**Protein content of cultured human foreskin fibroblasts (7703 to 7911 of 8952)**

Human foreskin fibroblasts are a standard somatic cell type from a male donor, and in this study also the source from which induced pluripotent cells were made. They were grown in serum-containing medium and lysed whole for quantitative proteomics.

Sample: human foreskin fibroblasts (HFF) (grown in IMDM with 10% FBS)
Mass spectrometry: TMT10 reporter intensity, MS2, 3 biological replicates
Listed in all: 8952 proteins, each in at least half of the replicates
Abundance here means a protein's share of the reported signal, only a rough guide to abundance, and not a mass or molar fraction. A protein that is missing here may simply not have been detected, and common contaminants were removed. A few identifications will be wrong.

gene,protein name,abundance (ppm)
YJU2B,Probable splicing factor YJU2B,6.6
DAPL1,Death-associated protein-like 1,6.6
NFYA,Nuclear transcription factor Y subunit alpha,6.6
CBARP,Voltage-dependent calcium channel beta subunit-associated regulatory protein,6.6
DLG4,Disks large homolog 4,6.6
DPM3,Dolichol-phosphate mannosyltransferase subunit 3,6.6
RP9,Retinitis pigmentosa 9 protein,6.5
YIPF5,Protein YIPF5,6.5
SP4,Transcription factor Sp4,6.5
CACFD1,Calcium channel flower homolog,6.5
ZNF268,Zinc finger protein 268,6.5
FBLN7,Fibulin-7,6.5
CHSY1,Chondroitin sulfate synthase 1,6.5
GPRC5A,Retinoic acid-induced protein 3,6.5
STRADA,STE20-related kinase adapter protein alpha,6.5
LMBRD2,G-protein coupled receptor-associated protein LMBRD2,6.5
DNALI1,Axonemal dynein light intermediate polypeptide 1,6.5
DUSP9,Dual specificity protein phosphatase 9,6.5
OXLD1/ZNF598,Oxidoreductase-like domain-containing protein 1,6.5
MBTPS1,Membrane-bound transcription factor site-1 protease,6.5
USP46,Ubiquitin carboxyl-terminal hydrolase 46,6.5
COCH,Cochlin,6.5
SLF2,SMC5-SMC6 complex localization factor protein 2,6.5
KANK4,KN motif and ankyrin repeat domain-containing protein 4,6.5
ZNF654,Zinc finger protein 654,6.5
HIC2,Hypermethylated in cancer 2 protein,6.4
CASP8,Caspase-8,6.4
DGAT1,Diacylglycerol O-acyltransferase 1,6.4
KAT2A,Histone acetyltransferase KAT2A,6.4
TCEANC2,Transcription elongation factor A N-terminal and central domain-containing protein 2,6.4
FRS2,Fibroblast growth factor receptor substrate 2,6.4
KCNN2,Small conductance calcium-activated potassium channel protein 2,6.4
DUSP1,Dual specificity protein phosphatase 1,6.4
GYPC,Glycophorin-C,6.4
MARCHF5,E3 ubiquitin-protein ligase MARCHF5,6.4
NAP1L5,Nucleosome assembly protein 1-like 5,6.4
NLGN2,Neuroligin-2,6.4
TTC39B,Tetratricopeptide repeat protein 39B,6.4
SPATA13,Spermatogenesis-associated protein 13,6.4
LIAS,"Lipoyl synthase, mitochondrial",6.4
C15orf39,Uncharacterized protein C15orf39,6.4
DENND6A,Protein DENND6A,6.4
KLHL36,Kelch-like protein 36,6.4
MZT1,Mitotic-spindle organizing protein 1,6.4
SLC25A33,Solute carrier family 25 member 33,6.4
STK11,Serine/threonine-protein kinase STK11,6.4
ADGRG2,Adhesion G-protein coupled receptor G2,6.3
GANC,Neutral alpha-glucosidase C,6.3
MSL2,E3 ubiquitin-protein ligase MSL2,6.3
UVSSA,UV-stimulated scaffold protein A,6.3
SP110,Sp110 nuclear body protein,6.3
MEGF8,Multiple epidermal growth factor-like domains protein 8,6.3
PHKA1,"Phosphorylase b kinase regulatory subunit alpha, skeletal muscle isoform",6.3
WWP1,NEDD4-like E3 ubiquitin-protein ligase WWP1,6.3
TRAPPC14,Trafficking protein particle complex subunit 14,6.3
LIMS2,LIM and senescent cell antigen-like-containing domain protein 2,6.3
MTFR1L,Mitochondrial fission regulator 1-like,6.3
SUSD5,Sushi domain-containing protein 5,6.3
EPC2,Enhancer of polycomb homolog 2,6.3
CNTN5,Contactin-5,6.3
COX7C,"Cytochrome c oxidase subunit 7C, mitochondrial",6.3
FOXJ3,Forkhead box protein J3,6.2
SLC25A23,Mitochondrial adenyl nucleotide antiporter SLC25A23,6.2
PAN3,PAN2-PAN3 deadenylation complex subunit PAN3,6.2
ADARB1,Double-stranded RNA-specific editase 1,6.2
PLPP6,Polyisoprenoid diphosphate/phosphate phosphohydrolase PLPP6,6.2
MLH3,DNA mismatch repair protein Mlh3,6.2
SERINC5,Serine incorporator 5,6.2
NPAT,Protein NPAT,6.2
CDH4,Cadherin-4,6.2
MOB3B,MOB kinase activator 3B,6.2
ADCK5,Uncharacterized aarF domain-containing protein kinase 5,6.2
MINDY2,Ubiquitin carboxyl-terminal hydrolase MINDY-2,6.2
FAM204A,Protein FAM204A,6.2
MRPL18,Large ribosomal subunit protein uL18m,6.2
LFNG,"Beta-1,3-N-acetylglucosaminyltransferase lunatic fringe",6.2
SLC25A44,Solute carrier family 25 member 44,6.2
RPGRIP1L,Protein fantom,6.1
GMPR,GMP reductase 1,6.1
CEP152,Centrosomal protein of 152 kDa,6.1
RFX5,DNA-binding protein RFX5,6.1
ROMO1,Reactive oxygen species modulator 1,6.1
SDK1,Protein sidekick-1,6.1
MEIS1,Homeobox protein Meis1,6.1
TPGS2,Tubulin polyglutamylase complex subunit 2,6.1
ENGASE,Cytosolic endo-beta-N-acetylglucosaminidase,6.1
PARD6G,Partitioning defective 6 homolog gamma,6.1
MAPDA,N6-Methyl-AMP deaminase,6.1
TRPT1,tRNA 2'-phosphotransferase 1,6.1
GLCE,D-glucuronyl C5-epimerase,6.1
SENP8,Sentrin-specific protease 8,6.1
APBA3,Amyloid-beta A4 precursor protein-binding family A member 3,6.1
TINF2,TERF1-interacting nuclear factor 2,6.1
ZCCHC10,Zinc finger CCHC domain-containing protein 10,6
SESN1,Sestrin-1,6
DDX11L8,Putative ATP-dependent DNA helicase DDX11-like protein 8,6
PTS,6-pyruvoyl tetrahydrobiopterin synthase,6
ACVR2A,Activin receptor type-2A,6
NAA40,N-alpha-acetyltransferase 40,6
PIK3CB,"Phosphatidylinositol 4,5-bisphosphate 3-kinase catalytic subunit beta isoform",6
ZNF362,Zinc finger protein 362,6
BTBD10,BTB/POZ domain-containing protein 10,6
CASZ1,Zinc finger protein castor homolog 1,6
FANCE,Fanconi anemia group E protein,6
SNAPC3,snRNA-activating protein complex subunit 3,6
STARD4,StAR-related lipid transfer protein 4,6
ADGRL1,Adhesion G protein-coupled receptor L1,5.9
RAB15,Ras-related protein Rab-15,5.9
KALRN,Kalirin,5.9
FBH1,F-box DNA helicase 1,5.9
FBXL7,F-box/LRR-repeat protein 7,5.9
PLEK2,Pleckstrin-2,5.9
VAV1,Proto-oncogene vav,5.9
CSNK1G1,Casein kinase I isoform gamma-1,5.9
KMT5C,Histone-lysine N-methyltransferase KMT5C,5.9
ADAT1,tRNA-specific adenosine deaminase 1,5.9
CDH20,Cadherin-20,5.9
SUGCT,Succinyl-CoA:glutarate CoA-transferase,5.9
SIGLEC16/SIGLEC11,Sialic acid-binding Ig-like lectin 16,5.9
PIGA,Phosphatidylinositol N-acetylglucosaminyltransferase subunit A,5.9
MIB2,E3 ubiquitin-protein ligase MIB2,5.9
KIAA1549,UPF0606 protein KIAA1549,5.9
ZNF33A,Zinc finger protein 33A,5.9
AMMECR1L,AMMECR1-like protein,5.9
ARL13B,ADP-ribosylation factor-like protein 13B,5.9
DALRD3,DALR anticodon-binding domain-containing protein 3,5.9
ULK3,Serine/threonine-protein kinase ULK3,5.8
KCT2,Keratinocyte-associated transmembrane protein 2,5.8
USP51,Ubiquitin carboxyl-terminal hydrolase 51,5.8
LAMA2,Laminin subunit alpha-2,5.8
ASTE1,Single-strand DNA endonuclease ASTE1,5.8
LCA5,Lebercilin,5.8
METTL18,Histidine protein methyltransferase 1 homolog,5.8
FMNL1,Formin like 1,5.8
PRDM15,PR domain zinc finger protein 15,5.8
RLIM,E3 ubiquitin-protein ligase RLIM,5.8
SPNS1,Protein spinster homolog 1,5.8
FLVCR1,Choline/ethanolamine transporter FLVCR1,5.8
UBE2E1,Ubiquitin-conjugating enzyme E2 E1,5.8
SSX2IP,Afadin- and alpha-actinin-binding protein,5.8
TFEB,Transcription factor EB,5.7
TAF5L,TAF5-like RNA polymerase II p300/CBP-associated factor-associated factor 65 kDa subunit 5L,5.7
ENTPD4,Ectonucleoside triphosphate diphosphohydrolase 4,5.7
GFOD2,Glucose-fructose oxidoreductase domain-containing protein 2,5.7
ZNF445,Zinc finger protein 445,5.7
NOL4L,Nucleolar protein 4-like,5.7
COA1,Cytochrome c oxidase assembly factor 1 homolog,5.7
KXD1,KxDL motif-containing protein 1,5.7
TFDP2,Transcription factor Dp-2,5.7
SP2,Transcription factor Sp2,5.7
ETS1,Protein C-ets-1,5.7
PPM1D,Protein phosphatase 1D,5.7
TXNDC16,Thioredoxin domain-containing protein 16,5.7
TFDP1,Transcription factor Dp-1,5.7
KCTD2,BTB/POZ domain-containing protein KCTD2,5.7
ZC3H8,Zinc finger CCCH domain-containing protein 8,5.7
METAP1D,"Methionine aminopeptidase 1D, mitochondrial",5.7
CEBPG,CCAAT/enhancer-binding protein gamma,5.7
ADAMTS12,A disintegrin and metalloproteinase with thrombospondin motifs 12,5.7
POLR3K,DNA-directed RNA polymerase III subunit RPC10,5.7
NAA20,N-alpha-acetyltransferase 20,5.7
TBC1D9,TBC1 domain family member 9,5.6
TBC1D25,TBC1 domain family member 25,5.6
PRR5-ARHGAP8,PRR5-ARHGAP8 readthrough,5.6
SLC7A2,Cationic amino acid transporter 2,5.6
RCCD1,RCC1 domain-containing protein 1,5.6
SEPSECS,O-phosphoseryl-tRNA(Sec) selenium transferase,5.6
ARHGEF6,Rho guanine nucleotide exchange factor 6,5.6
RASSF3,Ras association domain-containing protein 3,5.6
ORAI1,Calcium release-activated calcium channel protein 1,5.6
WDFY2,WD repeat and FYVE domain-containing protein 2,5.6
ENTPD5,Nucleoside diphosphate phosphatase ENTPD5,5.6
ELMO3,Engulfment and cell motility protein 3,5.6
DXO,Decapping and exoribonuclease protein,5.6
TENT2,Poly(A) RNA polymerase GLD2,5.6
COMTD1,Catechol O-methyltransferase domain-containing protein 1,5.6
FOXJ2,Forkhead box protein J2,5.6
ZNF600,Zinc finger protein 600,5.6
CA5B,"Carbonic anhydrase 5B, mitochondrial",5.5
BET1,BET1 homolog,5.5
TTL,Tubulin--tyrosine ligase,5.5
RELN,Reelin,5.5
SLC25A25,Mitochondrial adenyl nucleotide antiporter SLC25A25,5.5
MIER2,Mesoderm induction early response protein 2,5.5
KDR,Vascular endothelial growth factor receptor 2,5.5
XYLT1,Xylosyltransferase 1,5.5
HPD,4-hydroxyphenylpyruvate dioxygenase,5.5
SLC22A17,Solute carrier family 22 member 17,5.5
ZNF280D,Zinc finger protein 280D,5.5
MAPK10,Mitogen-activated protein kinase 10,5.5
ARL6IP6,ADP-ribosylation factor-like protein 6-interacting protein 6,5.5
ORMDL3,ORM1-like protein 3,5.5
HECW1,E3 ubiquitin-protein ligase HECW1,5.5
PRDM11,PR domain-containing protein 11,5.5
IFT46,Intraflagellar transport protein 46 homolog,5.5
THAP4,Peroxynitrite isomerase THAP4,5.5
VPS54,Vacuolar protein sorting-associated protein 54,5.5
ESCO1,N-acetyltransferase ESCO1,5.5
ARSK,Arylsulfatase K,5.5
UBE2D1/UBE2D4,Ubiquitin-conjugating enzyme E2 D1,5.5
CBFA2T2,Protein CBFA2T2,5.5
TEX30,Testis-expressed protein 30,5.5
PRDM14,PR domain zinc finger protein 14,5.4
FHDC1,FH2 domain-containing protein 1,5.4
METTL6,tRNA N(3)-cytidine methyltransferase METTL6,5.4
PIGN,GPI ethanolamine phosphate transferase 1,5.4
GDAP1L1,Ganglioside-induced differentiation-associated protein 1-like 1,5.4
OSMR,Oncostatin-M-specific receptor subunit beta,5.4
ERVK-5/ERVK-8/ERVK-6/…,Endogenous retrovirus group K member 5 Gag polyprotein,5.4